Chlorocebus sabaeus MTHFS (5-formyltetrahydrofolate cyclo-ligase) [A0A0D9RRA7]

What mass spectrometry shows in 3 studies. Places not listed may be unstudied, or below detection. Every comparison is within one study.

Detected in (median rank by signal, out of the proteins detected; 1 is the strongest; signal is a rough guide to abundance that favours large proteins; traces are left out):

- Vero E6 cells	no. 1500 of 5100 (2 studies, 1000 to 2000)
- Vero E6 cells (Chlorocebus sabaeus with Severe acute respiratory syndrome coronavirus 2)	no. 1600 of 5200 (2 studies, 1600 to 1700)
- COS-7 cells	no. 3100 of 7900 (1 study)